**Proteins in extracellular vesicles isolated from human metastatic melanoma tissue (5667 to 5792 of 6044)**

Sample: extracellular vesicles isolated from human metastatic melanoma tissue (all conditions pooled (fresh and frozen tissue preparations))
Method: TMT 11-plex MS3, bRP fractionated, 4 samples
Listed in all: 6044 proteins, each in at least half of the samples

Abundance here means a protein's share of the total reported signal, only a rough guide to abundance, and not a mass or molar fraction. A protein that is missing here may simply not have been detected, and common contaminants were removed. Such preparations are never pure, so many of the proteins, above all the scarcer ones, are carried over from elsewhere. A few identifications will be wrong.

Gene name	Protein name	Share (ppm)	Annotated in
FUT11	GDP-fucose protein O-fucosyltransferase 4	7.5	endoplasmic reticulum
CXorf38	Uncharacterized protein CXorf38	7.5	
TMPRSS13	Transmembrane protease serine 13	7.5	cell membrane and secreted
TMCC2	Transmembrane and coiled-coil domains protein 2	7.5	endoplasmic reticulum
MTA3	Metastasis-associated protein MTA3	7.5	nucleus and cytoplasm
DEPDC5	GATOR1 complex protein DEPDC5	7.5	lysosome and cytoplasm
NCF1C	Putative neutrophil cytosol factor 1C	7.5	cytoplasm
ZBTB8OS	Protein archease	7.4	
HSD11B2	11-beta-hydroxysteroid dehydrogenase type 2	7.4	microsome and endoplasmic reticulum
SGCE	Epsilon-sarcoglycan	7.4	cell membrane and sarcolemma
MUC19	Mucin-19	7.4	secreted
DNTTIP1	Deoxynucleotidyltransferase terminal-interacting protein 1	7.3	nucleus
MAP3K2	Mitogen-activated protein kinase kinase kinase 2	7.3	cytoplasm and nucleus
JMY	Junction-mediating and -regulatory protein	7.3	nucleus and cytoplasmic vesicle
CDH2	Cadherin-2	7.3	cell membrane and sarcolemma
MRPL52	Large ribosomal subunit protein mL52	7.2	mitochondrion
ARFGAP1	ADP-ribosylation factor GTPase-activating protein 1	7.2	cytoplasm and Golgi
CNOT10	CCR4-NOT transcription complex subunit 10	7.2	cytoplasm and nucleus
GOLPH3	Golgi phosphoprotein 3	7.2	Golgi and mitochondrion
UPRT	Uracil phosphoribosyltransferase homolog	7.2	cytoplasm and nucleus
HBG1	Hemoglobin subunit gamma-1	7.2	
S100P	Protein S100-P	7.2	nucleus and cytoplasm
SPTBN2	Spectrin beta chain, non-erythrocytic 2	7.2	cytoplasm and cytoskeleton
RNF214	RING finger protein 214	7.2	
TGFBR1	TGF-beta receptor type-1	7.1	cell membrane and cell junction
GOSR1	Golgi SNAP receptor complex member 1	7.1	Golgi
TVP23C	Golgi apparatus membrane protein TVP23 homolog C	7.1	membrane
PRKD1	Serine/threonine-protein kinase D1	7.1	cytoplasm and cell membrane
RFC1	Replication factor C subunit 1	7.1	nucleus
SMARCAD1	SWI/SNF-related matrix-associated actin-dependent regulator of chromatin subfamily A containing DEAD/H box 1	7.1	nucleus and chromosome
TUBB2B	Tubulin beta-2B chain	7.1	cytoplasm and cytoskeleton
ARHGAP35	Rho GTPase-activating protein 35	7	cytoplasm and cytoskeleton
POLD2	DNA polymerase delta subunit 2	7	nucleus
MOCOS	Molybdenum cofactor sulfurase	7	
NPRL2	GATOR1 complex protein NPRL2	7	lysosome
ERO1B	ERO1-like protein beta	7	endoplasmic reticulum
ENOSF1	Mitochondrial enolase superfamily member 1	6.9	mitochondrion
ZNF358	Zinc finger protein 358	6.9	nucleus
TLCD4	TLC domain-containing protein 4	6.9	membrane
ARHGAP27	Rho GTPase-activating protein 27	6.9	cytoplasm and membrane
ZNF491	Zinc finger protein 491	6.8	nucleus
PRKD3	Serine/threonine-protein kinase D3	6.8	cytoplasm and membrane
TTPAL	Alpha-tocopherol transfer protein-like	6.8	
ACTR5	Actin-related protein 5	6.8	nucleus and cytoplasm
ABCA3	Phospholipid-transporting ATPase ABCA3	6.8	endosome and multivesicular body membrane
TNS1	Tensin-1	6.8	cell surface and cell junction
SORCS1	VPS10 domain-containing receptor SorCS1	6.7	membrane
ZMYM3	Zinc finger MYM-type protein 3	6.7	nucleus
HSPB8	Heat shock protein beta-8	6.7	cytoplasm and nucleus
SOX10	Transcription factor SOX-10	6.7	cytoplasm and nucleus
METTL15	12S rRNA N(4)-cytidine methyltransferase METTL15	6.7	mitochondrion
F11	Coagulation factor XI	6.7	secreted
TENM3	Teneurin-3	6.7	cell membrane and cell projection
GBP2	Guanylate-binding protein 2	6.6	cytoplasmic vesicle membrane and Golgi
ATE1	Arginyl-tRNA--protein transferase 1	6.6	nucleus and cytoplasm
RPIA	Ribose-5-phosphate isomerase	6.5	
TRIP10	Cdc42-interacting protein 4	6.5	cytoplasm and cytoskeleton
LIMK1	LIM domain kinase 1	6.5	cytoplasm and nucleus
ZNF70	Zinc finger protein 70	6.5	nucleus
TMED8	Protein TMED8	6.4	
UCK2	Uridine-cytidine kinase 2	6.4	
HSPA12A	Heat shock 70 kDa protein 12A	6.4	cytoplasm and nucleus
NR2C2AP	Nuclear receptor 2C2-associated protein	6.4	nucleus
LILRA2	Leukocyte immunoglobulin-like receptor subfamily A member 2	6.4	cell membrane and secreted
COMMD1	COMM domain-containing protein 1	6.4	nucleus and cytoplasm
TUT4	Terminal uridylyltransferase 4	6.4	nucleus and cytoplasm
RRP7A	Ribosomal RNA-processing protein 7 homolog A	6.3	nucleus and nucleolus
BBS2	BBSome complex member BBS2	6.3	cell projection and cilium membrane
CRISP3	Cysteine-rich secretory protein 3	6.3	secreted
NOB1	RNA-binding protein NOB1	6.3	nucleus
KAT2B	Histone acetyltransferase KAT2B	6.3	nucleus and cytoplasm
DGUOK	Deoxyguanosine kinase, mitochondrial	6.2	mitochondrion
SH3GLB2	Endophilin-B2	6.2	cytoplasm
PUS10	tRNA pseudouridine synthase Pus10	6.2	nucleus and cytoplasm
ATXN2	Ataxin-2	6.2	cytoplasm
MMTAG2	Multiple myeloma tumor-associated protein 2	6.2	
NEURL4	Neuralized-like protein 4	6.1	cytoplasm and cytoskeleton
PBRM1	Protein polybromo-1	6.1	nucleus
RANBP17	Ran-binding protein 17	6.1	cytoplasm and nucleus
ACBD6	Acyl-CoA-binding domain-containing protein 6	6.1	cytoplasm and nucleus
ZNF791	Zinc finger protein 791	6.1	nucleus
FHL2	Four and a half LIM domains protein 2	6.1	cytoplasm and nucleus
RELL1	RELT-like protein 1	6.1	cell membrane
CDK17	Cyclin-dependent kinase 17	6	
ADGRG3	Adhesion G protein-coupled receptor G3	6	cell membrane
SLC47A1	Multidrug and toxin extrusion protein 1	6	cell membrane and apical cell membrane
UPF3B	Regulator of nonsense transcripts 3B	6	nucleus and cytoplasm
NVL	Nuclear valosin-containing protein-like	6	nucleus and nucleoplasm
AHR	Aryl hydrocarbon receptor	6	cytoplasm and nucleus
USP33	Ubiquitin carboxyl-terminal hydrolase 33	5.9	cytoplasm and perinuclear region
NDST2	Bifunctional heparan sulfate N-deacetylase/N-sulfotransferase 2	5.9	Golgi
GPC6	Glypican-6	5.9	cell membrane and secreted
BCL2A1	Bcl-2-related protein A1	5.8	cytoplasm
CIAO3	Cytosolic iron-sulfur assembly component 3	5.8	
ASB9	Ankyrin repeat and SOCS box protein 9	5.8	mitochondrion
FBXO21	F-box only protein 21	5.8	
KDM3B	Lysine-specific demethylase 3B	5.8	nucleus
PTX3	Pentraxin-related protein PTX3	5.7	secreted
THEMIS2	Protein THEMIS2	5.7	nucleus and cytoplasm
SRSF8	Serine/arginine-rich splicing factor 8	5.7	nucleus
NOSIP	Nitric oxide synthase-interacting protein	5.7	cytoplasm and nucleus
SESN2	Sestrin-2	5.7	cytoplasm
PMS2P11	Putative postmeiotic segregation increased 2-like protein 11	5.7	
RNF5	E3 ubiquitin-protein ligase RNF5	5.7	cell membrane and mitochondrion
ASCC2	Activating signal cointegrator 1 complex subunit 2	5.7	nucleus
TNFRSF12A	Tumor necrosis factor receptor superfamily member 12A	5.6	membrane
CAND2	Cullin-associated NEDD8-dissociated protein 2	5.6	nucleus
PARD3	Partitioning defective 3 homolog	5.6	cytoplasm and endomembrane system
SOX8	Transcription factor SOX-8	5.6	nucleus
PCDHB18P	Putative protocadherin beta-18	5.6	cell membrane
DENND5A	DENN domain-containing protein 5A	5.6	Golgi
DENND5B	DENN domain-containing protein 5B	5.6	membrane
ASAP2	Arf-GAP with SH3 domain, ANK repeat and PH domain-containing protein 2	5.6	cytoplasm and Golgi
TRUB2	Pseudouridylate synthase TRUB2, mitochondrial	5.6	mitochondrion
ARAP3	Arf-GAP with Rho-GAP domain, ANK repeat and PH domain-containing protein 3	5.5	cytoplasm and cytoskeleton
TRIM65	E3 ubiquitin-protein ligase TRIM65	5.5	cytoplasm
POLA1	DNA polymerase alpha catalytic subunit	5.4	nucleus and cytoplasm
FBXO11	F-box only protein 11	5.4	nucleus and chromosome
SLC26A11	Sodium-independent sulfate anion transporter	5.3	cell membrane and lysosome
JMJD6	Bifunctional arginine demethylase and lysyl-hydroxylase JMJD6	5.3	nucleus and nucleoplasm
IGKV1-8	Immunoglobulin kappa variable 1-8	5.3	secreted and cell membrane
MIB2	E3 ubiquitin-protein ligase MIB2	5.3	cytoplasm and endosome
STARD7	StAR-related lipid transfer protein 7, mitochondrial	5.3	mitochondrion
CNOT7	CCR4-NOT transcription complex subunit 7	5.3	nucleus and cytoplasm
FAM98C	Protein FAM98C	5.2	
GUCD1	Protein GUCD1	5.2	